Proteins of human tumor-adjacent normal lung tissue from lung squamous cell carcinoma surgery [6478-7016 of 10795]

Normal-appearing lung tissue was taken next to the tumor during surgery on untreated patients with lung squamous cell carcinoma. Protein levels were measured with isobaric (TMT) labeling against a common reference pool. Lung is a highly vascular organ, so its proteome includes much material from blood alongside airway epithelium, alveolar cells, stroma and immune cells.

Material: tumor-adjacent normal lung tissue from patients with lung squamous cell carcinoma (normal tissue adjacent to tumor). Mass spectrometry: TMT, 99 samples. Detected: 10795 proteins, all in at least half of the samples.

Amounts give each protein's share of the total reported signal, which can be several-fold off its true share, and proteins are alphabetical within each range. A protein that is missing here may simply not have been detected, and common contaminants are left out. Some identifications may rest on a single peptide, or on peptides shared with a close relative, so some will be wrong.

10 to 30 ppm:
  ALG6 [Q9Y672]
  ANKRD22 [Q5VYY1]
  ARNT [P27540]
  BLOC1S6 [Q9UL45]
  C5orf22 [Q49AR2]
  CCDC134 [Q9H6E4]
  CD4 [P01730]
  CEBPA [P49715]
  CHD6 [Q8TD26]
  CNOT6L [Q96LI5]
  COX20 [Q5RI15]
  DGKQ [P52824]
  DNAJC21 [Q5F1R6]
  DUS3L [Q96G46]
  EAPP [Q56P03]
  ENSG00000141858
  ENSG00000188403
  ERCC4 [Q92889]
  ERI1 [Q8IV48]
  FAM8A1 [Q9UBU6]
  FASTKD2 [Q9NYY8]
  FNBP4 [Q8N3X1]
  FRY [Q5TBA9]
  GDA [Q9Y2T3]
  GFER [P55789]
  GYPC [P04921]
  IDNK [Q5T6J7]
  INPP5A [Q14642]
  ITFG2 [Q969R8]
  LAMA1 [P25391]
  MDP1 [Q86V88]
  MEAF6 [Q9HAF1]
  METTL1 [Q9UBP6]
  MFSD6 [Q6ZSS7]
  MRM3 [Q9HC36]
  MRPL32 [Q9BYC8]
  MRPS15 [P82914]
  NBL1 [P41271]
  NDUFC1 [O43677]
  NMNAT3 [Q96T66]
  NSMCE4A [Q9NXX6]
  OSBP2 [Q969R2]
  OSTC [Q9NRP0]
  PADI3 [Q9ULW8]
  PLAU [P00749]
  POLR3C [Q9BUI4]
  PPM1H [Q9ULR3]
  RARS2 [Q5T160]
  RECQL5 [O94762]
  RERE [Q9P2R6]
  RRM2 [P31350]
  S1PR2 [O95136]
  SARM1 [Q6SZW1]
  SCN7A [Q01118]
  SENP1 [Q9P0U3]
  SGCD [Q92629]
  SMIM20 [Q8N5G0]
  SPATS2 [Q86XZ4]
  SVBP [Q8N300]
  TAF8 [Q7Z7C8]
  TDP2 [O95551]
  TEX2 [Q8IWB9]
  TGFBR2 [P37173]
  THNSL1 [Q8IYQ7]
  TRIM14 [Q14142]
  TTC8 [Q8TAM2]
  USP34 [Q70CQ2]
  UTP14A [Q9BVJ6]
  UXS1 [Q8NBZ7]
  VGLL4 [Q14135]
  VMP1 [Q96GC9]
  WDR35 [Q9P2L0]
  ZNF574 [Q6ZN55]

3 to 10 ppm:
  AATF [Q9NY61]
  ABCB10 [Q9NRK6]
  ABRAXAS1 [Q6UWZ7]
  ACAD10 [Q6JQN1]
  ADAM15 [Q13444]
  ADGRG6 [Q86SQ4]
  AFF4 [Q9UHB7]
  AGAP1 [Q9UPQ3]
  AGAP2 [Q99490]
  AGPAT4 [Q9NRZ5]
  AGTPBP1 [Q9UPW5]
  AGTRAP [Q6RW13]
  AKT3 [Q9Y243]
  ALDH1L1 [O75891]
  ALG8 [Q9BVK2]
  AMACR [Q9UHK6]
  AMOTL2 [Q9Y2J4]
  ANAPC2 [Q9UJX6]
  ANGPT2 [O15123]
  ANKIB1 [Q9P2G1]
  ANKRD12 [Q6UB98]
  ANKRD40 [Q6AI12]
  ANKRD50 [Q9ULJ7]
  ANLN [Q9NQW6]
  ANOS1 [P23352]
  ANXA9 [O76027]
  AP4M1 [O00189]
  AP5M1 [Q9H0R1]
  APOC4 [P55056]
  APTX [Q7Z2E3]
  ATG2A [Q2TAZ0]
  ATP11C [Q8NB49]
  ATP5MF [P56134]
  ATPAF1 [Q5TC12]
  B3GAT3 [O94766]
  BAG4 [O95429]
  BAK1 [Q16611]
  BAZ2A [Q9UIF9]
  BBS2 [Q9BXC9]
  BCAS1 [O75363]
  BCS1L [Q9Y276]
  BIRC2 [Q13490]
  BLNK [Q8WV28]
  BLTP3B [A0JNW5]
  BOD1 [Q96IK1]
  BOK [Q9UMX3]
  BOLA1 [Q9Y3E2]
  BRI3BP [Q8WY22]
  BSCL2 [Q96G97]
  BUD13 [Q9BRD0]
  C11orf98 [E9PRG8]
  C1D [Q13901]
  C1orf174 [Q8IYL3]
  C1orf52 [Q8N6N3]
  C1orf87 [Q8N0U7]
  C6orf47 [O95873]
  C8orf33 [Q9H7E9]
  C9orf40 [Q8IXQ3]
  CA12 [O43570]
  CACHD1 [Q5VU97]
  CACTIN [Q8WUQ7]
  CADM4 [Q8NFZ8]
  CAND2 [O75155]
  CARD6 [Q9BX69]
  CARD9 [Q9H257]
  CASP2 [P42575]
  CBFA2T2 [O43439]
  CCDC51 [Q96ER9]
  CCL21 [O00585]
  CCNK [O75909]
  CCNT2 [O60583]
  CD180 [Q99467]
  CD274 [Q9NZQ7]
  CD84 [Q9UIB8]
  CD8A [P01732]
  CDK11B [P21127]
  CDK13 [Q14004]
  CDK18 [Q07002]
  CDKN2B [P42772]
  CDR2L [Q86X02]
  CELSR1 [Q9NYQ6]
  CEP128 [Q6ZU80]
  CEP192 [Q8TEP8]
  CEP43 [O95684]
  CEP44 [Q9C0F1]
  CEP68 [Q76N32]
  CEP97 [Q8IW35]
  CEPT1 [Q9Y6K0]
  CETN3 [O15182]
  CHCHD7 [Q9BUK0]
  CHLSN [Q9BRJ6]
  CHRAC1 [Q9NRG0]
  CNOT4 [O95628]
  CNTROB [Q8N137]
  COL16A1 [Q07092]
  COL6A5 [A8TX70]
  COQ3 [Q9NZJ6]
  COQ8B [Q96D53]
  CPXM1 [Q96SM3]
  CPXM2 [Q8N436]
  CRACR2B [Q8N4Y2]
  CRISPLD2 [Q9H0B8]
  CTNNBIP1 [Q9NSA3]
  CTU2 [Q2VPK5]
  CWF19L2 [Q2TBE0]
  DAPP1 [Q9UN19]
  DAXX [Q9UER7]
  DCUN1D5 [Q9BTE7]
  DDX19B [Q9UMR2]
  DENND4A [Q7Z401]
  DGAT1 [O75907]
  DHRS9 [Q9BPW9]
  DHX58 [Q96C10]
  DIP2C [Q9Y2E4]
  DLG5 [Q8TDM6]
  DPYSL4 [O14531]
  DUOX1 [Q9NRD9]
  DUS2 [Q9NX74]
  DYM [Q7RTS9]
  DYNC1I1 [O14576]
  EIF1AY [O14602]
  ENSG00000142396
  ENSG00000167608
  ENSG00000225830
  ENSG00000271178
  ENTPD5 [O75356]
  EPSTI1 [Q96J88]
  ERG28 [Q9UKR5]
  ERICH1 [Q86X53]
  FAM117B [Q6P1L5]
  FAM185A [Q8N0U4]
  FAM20B [O75063]
  FAM32A [Q9Y421]
  FBXL15 [Q9H469]
  FBXL18 [Q96ME1]
  FBXO21 [O94952]
  FBXO4 [Q9UKT5]
  FBXW2 [Q9UKT8]
  FBXW5 [Q969U6]
  FFAR2 [O15552]
  FKBPL [Q9UIM3]
  FLCN [Q8NFG4]
  FMN1 [Q68DA7]
  FOXK2 [Q01167]
  FREM2 [Q5SZK8]
  FUT11 [Q495W5]
  FUT8 [Q9BYC5]
  FXN [Q16595]
  GANC [Q8TET4]
  GEMIN2 [O14893]
  GEMIN6 [Q8WXD5]
  GFOD1 [Q9NXC2]
  GIPC2 [Q8TF65]
  GIPC3 [Q8TF64]
  GLE1 [Q53GS7]
  GMEB1 [Q9Y692]
  GNB1L [Q9BYB4]
  GPAT3 [Q53EU6]
  GPATCH1 [Q9BRR8]
  GPR107 [Q5VW38]
  GPX2 [P18283]
  GREM1 [O60565]
  GRHL2 [Q6ISB3]
  GSE1 [Q14687]
  GSN [P06396]
  GTF2H3 [Q13889]
  GTF2H4 [Q92759]
  GZMH [P20718]
  H1-1 [Q02539]
  HDAC10 [Q969S8]
  HELZ [P42694]
  HERPUD1 [Q15011]
  HGF [P14210]
  HPS6 [Q86YV9]
  HSCB [Q8IWL3]
  HSPA6 [P17066]
  HYCC2 [Q8IXS8]
  ICMT [O60725]
  IFT122 [Q9HBG6]
  IGHV4-4 [A0A075B6R2]
  IGSF3 [O75054]
  IMP3 [Q9NV31]
  ING5 [Q8WYH8]
  INPP5F [Q9Y2H2]
  ISG20L2 [Q9H9L3]
  ITGBL1 [O95965]
  JAM2 [P57087]
  JARID2 [Q92833]
  JMY [Q8N9B5]
  JPH1 [Q9HDC5]
  JUND [P17535]
  KANSL1 [Q7Z3B3]
  KAT5 [Q92993]
  KDM3A [Q9Y4C1]
  KDM5C [P41229]
  KIAA2013 [Q8IYS2]
  KIF2C [Q99661]
  KLC3 [Q6P597]
  KLF3 [P57682]
  KLHDC4 [Q8TBB5]
  L3MBTL3 [Q96JM7]
  LCK [P06239]
  LDB1 [Q86U70]
  LENG1 [Q96BZ8]
  LGALS4 [P56470]
  LIPE [Q05469]
  LMO4 [P61968]
  LONP2 [Q86WA8]
  LRRC25 [Q8N386]
  LRRC8A [Q8IWT6]
  LRRCC1 [Q9C099]
  LTV1 [Q96GA3]
  LYRM7 [Q5U5X0]
  MARVELD1 [Q9BSK0]
  MB21D2 [Q8IYB1]
  MBLAC2 [Q68D91]
  MCL1 [Q07820]
  MED12 [Q93074]
  MED25 [Q71SY5]
  MED30 [Q96HR3]
  MED4 [Q9NPJ6]
  MED6 [O75586]
  METTL18 [O95568]
  MIB2 [Q96AX9]
  MIEF1 [Q9NQG6]
  MIS12 [Q9H081]
  MKLN1 [Q9UL63]
  MMP24OS [A0A0U1RRL7]
  MON1A [Q86VX9]
  MRPL10 [Q7Z7H8]
  MRPL23 [Q16540]
  MRPL41 [Q8IXM3]
  MRPL52 [Q86TS9]
  MRPL54 [Q6P161]
  MSL1 [Q68DK7]
  MTA3 [Q9BTC8]
  MXRA8 [Q9BRK3]
  MYOZ1 [Q9NP98]
  MZT1 [Q08AG7]
  NAA30 [Q147X3]
  NACAD [O15069]
  NCAM1 [P13591]
  NCAM2 [O15394]
  NCKAP5L [Q9HCH0]
  NCOA3 [Q9Y6Q9]
  NCOA4 [Q13772]
  NDUFA4L2 [Q9NRX3]
  NDUFAF1 [Q9Y375]
  NDUFAF7 [Q7L592]
  NFAT5 [O94916]
  NFATC1 [O95644]
  NFATC3 [Q12968]
  NHLRC3 [Q5JS37]
  NIPSNAP3A [Q9UFN0]
  NME5 [P56597]
  NOM1 [Q5C9Z4]
  NPR2 [P20594]
  NPR3 [P17342]
  NR2C1 [P13056]
  NR2C2 [P49116]
  NR2F2 [P24468]
  NRCAM [Q92823]
  NRIP2 [Q9BQI9]
  NRM [Q8IXM6]
  NSD2 [O96028]
  NSMCE2 [Q96MF7]
  NT5DC3 [Q86UY8]
  NTS [P30990]
  NUP42 [O15504]
  NXT2 [Q9NPJ8]
  OFD1 [O75665]
  OGFOD1 [Q8N543]
  OGFOD2 [Q6N063]
  OLR1 [P78380]
  OMA1 [Q96E52]
  OMD [Q99983]
  ORC5 [O43913]
  P2RX7 [Q99572]
  P3H4 [Q92791]
  PALM3 [A6NDB9]
  PCYOX1L [Q8NBM8]
  PDK2 [Q15119]
  PEAR1 [Q5VY43]
  PGC [P20142]
  PHF20L1 [A8MW92]
  PHF8 [Q9UPP1]
  PHLDA1 [Q8WV24]
  PI3 [P19957]
  PIBF1 [Q8WXW3]
  PIP4P1 [Q86T03]
  PIP5K1A [Q99755]
  PISD [Q9UG56]
  PJA2 [O43164]
  PKD2 [Q13563]
  PLEKHA4 [Q9H4M7]
  PLEKHG3 [A1L390]
  PLEKHO1 [Q53GL0]
  PLLP [Q9Y342]
  PLSCR3 [Q9NRY6]
  PLXNC1 [O60486]
  PMM1 [Q92871]
  POC5 [Q8NA72]
  POLD3 [Q15054]
  POLR1H [Q9P1U0]
  POLR2K [P53803]
  POT1 [Q9NUX5]
  PPIP5K1 [Q6PFW1]
  PPP1R37 [O75864]
  PPP2R3C [Q969Q6]
  PPP2R5B [Q15173]
  PPTC7 [Q8NI37]
  PRKD1 [Q15139]
  PRMT3 [O60678]
  PRND [Q9UKY0]
  PRPF18 [Q99633]
  PRSS22 [Q9GZN4]
  PRSS8 [Q16651]
  PTAR1 [Q7Z6K3]
  PTPRZ1 [P23471]
  PWWP2A [Q96N64]
  QPCTL [Q9NXS2]
  RAB28 [P51157]
  RACGAP1 [Q9H0H5]
  RAD1 [O60671]
  RAMAC [Q9BTL3]
  RAP1GAP [P47736]
  RASL12 [Q9NYN1]
  RASSF1 [Q9NS23]
  RBBP8 [Q99708]
  RBFA [Q8N0V3]
  RBM27 [Q9P2N5]
  RBM34 [P42696]
  RBM4B [Q9BQ04]
  REPIN1 [Q9BWE0]
  RHBDF1 [Q96CC6]
  RHBDF2 [Q6PJF5]
  RIOK1 [Q9BRS2]
  RMND1 [Q9NWS8]
  RNF13 [O43567]
  RNF168 [Q8IYW5]
  RNF5 [Q99942]
  RPL22L1 [Q6P5R6]
  RPP38 [P78345]
  RPS6KB2 [Q9UBS0]
  RRP1B [Q14684]
  RSL24D1 [Q9UHA3]
  RSPH4A [Q5TD94]
  RTN2 [O75298]
  RTN4IP1 [Q8WWV3]
  SAAL1 [Q96ER3]
  SAMD12 [Q8N8I0]
  SAMD4A [Q9UPU9]
  SCUBE1 [Q8IWY4]
  SCYL3 [Q8IZE3]
  SECISBP2L [Q93073]
  SEMA4A [Q9H3S1]
  SERGEF [Q9UGK8]
  SERPINE1 [P05121]
  SESN1 [Q9Y6P5]
  SETD1A [O15047]
  SIPA1L2 [Q9P2F8]
  SLAMF6 [Q96DU3]
  SLC12A6 [Q9UHW9]
  SLC16A7 [O60669]
  SLC17A5 [Q9NRA2]
  SLC30A1 [Q9Y6M5]
  SLC33A1 [O00400]
  SLC67A1 [Q96BI1]
  SLC8A1 [P32418]
  SLC9A9 [Q8IVB4]
  SMARCAL1 [Q9NZC9]
  SMG6 [Q86US8]
  SMG7 [Q92540]
  SMPDL3B [Q92485]
  SMYD3 [Q9H7B4]
  SNTA1 [Q13424]
  SNX20 [Q7Z614]
  SNX25 [Q9H3E2]
  SP2 [Q02086]
  SPAG6 [O75602]
  SPATA6 [Q9NWH7]
  SPI1 [P17947]
  SPINT2 [O43291]
  SPP2 [Q13103]
  SQLE [Q14534]
  SRR [Q9GZT4]
  ST6GAL1 [P15907]
  STARD3 [Q14849]
  STRADA [Q7RTN6]
  SUGP1 [Q8IWZ8]
  SULT1A2 [P50226]
  SULT1B1 [O43704]
  SULT1C2 [O00338]
  SZT2 [Q5T011]
  TBC1D10A [Q9BXI6]
  TCEAL1 [Q15170]
  TCP11L2 [Q8N4U5]
  TDP1 [Q9NUW8]
  TELO2 [Q9Y4R8]
  THAP11 [Q96EK4]
  THSD7A [Q9UPZ6]
  TIMELESS [Q9UNS1]
  TIMM23 [O14925]
  TLNRD1 [Q9H1K6]
  TM7SF2 [O76062]
  TMBIM6 [P55061]
  TMEM132A [Q24JP5]
  TMEM167A [Q8TBQ9]
  TMEM209 [Q96SK2]
  TMEM230 [Q96A57]
  TMEM41A [Q96HV5]
  TMEM62 [Q0P6H9]
  TMEM87B [Q96K49]
  TMEM9 [Q9P0T7]
  TMEM97 [Q5BJF2]
  TMT1B [Q6UX53]
  TNFRSF10C [O14798]
  TNFSF10 [P50591]
  TNNC2 [P02585]
  TNNI2 [P48788]
  TNRC18 [O15417]
  TOMM7 [Q9P0U1]
  TPBG [Q13641]
  TPCN1 [Q9ULQ1]
  TRABD [Q9H4I3]
  TRAPPC14 [Q8WVR3]
  TRPT1 [Q86TN4]
  TTC13 [Q8NBP0]
  TTC5 [Q8N0Z6]
  TUT4 [Q5TAX3]
  TYMS [P04818]
  UCK1 [Q9HA47]
  UGCG [Q16739]
  UHRF1 [Q96T88]
  UNC119 [Q13432]
  UNG [P13051]
  UQCC1 [Q9NVA1]
  URB1 [O60287]
  URM1 [Q9BTM9]
  USHBP1 [Q8N6Y0]
  UTP25 [Q68CQ4]
  VEPH1 [Q14D04]
  VNN1 [O95497]
  VRK2 [Q86Y07]
  WBP4 [O75554]
  WDR24 [Q96S15]
  WDR73 [Q6P4I2]
  WDSUB1 [Q8N9V3]
  WDTC1 [Q8N5D0]
  WNT5A [P41221]
  WRAP53 [Q9BUR4]
  WWP1 [Q9H0M0]
  XAF1 [Q6GPH4]
  YBEY [P58557]
  YDJC [A8MPS7]
  YIPF4 [Q9BSR8]
  YIPF6 [Q96EC8]
  ZBTB1 [Q9Y2K1]
  ZBTB14 [O43829]
  ZHX3 [Q9H4I2]
  ZKSCAN1 [P17029]
  ZNF428 [Q96B54]
  ZNF512 [Q96ME7]
  ZNF592 [Q92610]
  ZWILCH [Q9H900]
  ZYG11B [Q9C0D3]